Title: Immunoglobulin heavy variable 3-23 (IGHV3-23), Homo sapiens

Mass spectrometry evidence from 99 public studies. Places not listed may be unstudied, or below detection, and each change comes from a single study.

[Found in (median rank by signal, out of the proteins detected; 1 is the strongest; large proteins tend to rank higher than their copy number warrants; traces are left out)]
drain fluid  #64 of 1500 (1 study)
blood plasma (Homo sapiens with Severe acute respiratory syndrome coronavirus 2)  #37 of 290 (1 study)
follicular fluid  #77 of 980 (1 study)
mural thrombus  #140 of 1700 (1 study)
carotid atherosclerotic plaque  #240 of 4400 (1 study)
urinary bladder  #260 of 4600 (1 study)
synovial fluid  #66 of 180 (1 study)
blood plasma  #90 of 320 (36 studies, middle half 54 to 150)
lymph node  #230 of 2000 (1 study)
blood serum  #100 of 320 (17 studies, middle half 79 to 200)
nasal secretions  #220 of 1400 (1 study)
feces  #160 of 610 (1 study)
saliva  #210 of 860 (4 studies, 100 to 290)
bronchoalveolar lavage fluid  #440 of 3300 (2 studies, 170 to 710)
surgical drain fluid  #340 of 1700 (1 study)
blood  #260 of 950 (1 study)
seroma fluid  #120 of 210 (1 study)
stool  #170 of 370 (1 study)
wound fluid  #250 of 750 (1 study)
vertebral bone marrow  #250 of 760 (1 study)
thyroid  #410 of 1900 (1 study)
aqueous humor  #350 of 1300 (2 studies, 240 to 450)
carotid artery  #520 of 2200 (1 study)
urine  #440 of 1500 (3 studies, 160 to 600)
outer annulus fibrosus  #520 of 1500 (1 study)
melanoma  #1200 of 6100 (2 studies, 590 to 1800)
myocardium  #1300 of 6000 (1 study)
ascending colon  #870 of 2300 (1 study)
infrarenal aorta  #1100 of 2300 (1 study)
tear fluid  #1200 of 3000 (3 studies, 52 to 1400)
skeletal muscle fibers  #1000 of 2000 (1 study)
sonicate fluid  #1400 of 2700 (1 study)
left ventricle  #2200 of 6700 (2 studies, 1300 to 3100)
breast tumor  #2400 of 6700 (1 study)
ovarian tumor  #3200 of 7300 (1 study)
lung  #3200 of 6100 (2 studies, 450 to 5900)
pancreatic neuroendocrine neoplasm  #4000 of 7000 (1 study)

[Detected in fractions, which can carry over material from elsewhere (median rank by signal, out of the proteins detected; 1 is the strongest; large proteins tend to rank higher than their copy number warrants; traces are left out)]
cerebrospinal fluid, extracellular vesicles  #200 of 1300 (1 study)

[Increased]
ulcerative colitis affected area vs control — ascending colon biopsies from pediatric patients — 2.1× (n=30)
biliary atresia vs healthy controls — blood plasma of infants — 1.5× (n=9)
aneurysm tissue without thrombus vs control aorta — infrarenal abdominal aorta tissue from human adults — 3× (n=5)
2 days after wounding vs 1 day after wounding — full-thickness skin biopsies from leg wounds of healthy older adults — 1.5× (n=14)
7 days after wounding vs 1 day after wounding — full-thickness skin biopsies from leg wounds of healthy older adults — 1.5× (n=14)
CKD stage 3 vs healthy controls — urine of adult people — 5.9× (n=6)
CKD stage 5 vs healthy controls — urine of adult people — 6.9× (n=6)
CKD stage 5 vs CKD stage 1 — urine of adult people — 2.9× (n=9)
endometrial cancer vs symptomatic controls without cancer — voided urine of symptomatic post-menopausal women — 1.6× (n=49)